Drosophila melanogaster DISCO interacting protein 1, isoform D (DIP1) [Q9TW27]

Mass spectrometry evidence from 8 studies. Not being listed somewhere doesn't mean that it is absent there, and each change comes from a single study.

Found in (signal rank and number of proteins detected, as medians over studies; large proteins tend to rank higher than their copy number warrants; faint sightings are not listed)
testis; #630 of 5700 (1 study)
head; #3200 of 5800 (2 studies, 2700 to 3600)

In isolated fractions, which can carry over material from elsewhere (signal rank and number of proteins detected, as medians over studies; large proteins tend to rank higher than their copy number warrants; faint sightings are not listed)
embryo, nucleus; #380 of 3600 (1 study)

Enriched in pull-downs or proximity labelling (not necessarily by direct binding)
Staufen-GFP pull-down vs GFP alone — anti-GFP pull-downs from ovaries of transgenic Drosophila melanogaster flies — quantified only in Staufen (n=3)
UV crosslinked vs non-crosslinked — oligo-dT polyA+ RNA pull-downs from Drosophila S2 cells — 3.4× (n=3)
poly(I:C) vs poly(C) — nucleic acid affinity pull-downs from lysates of Drosophila melanogaster S2 cells — 11× (n=4)
poly(A:U) vs poly(U) — nucleic acid affinity pull-downs from lysates of Drosophila melanogaster S2 cells — 11× (n=3)

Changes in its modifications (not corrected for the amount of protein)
K6 SUMOylation (diGly remnant on lysine) (Q9TW12): 6xHis-SUMO-TR pull-down vs wild-type control pull-down — ovaries of adult Drosophila melanogaster, Ni-affinity purified and K-GG enriched — quantified only in His-SUMO (n=3)
K75 SUMOylation (diGly remnant on lysine) (Q8MRC7): 6xHis-SUMO-TR pull-down vs wild-type control pull-down — ovaries of adult Drosophila melanogaster, Ni-affinity purified and K-GG enriched — quantified only in His-SUMO (n=3)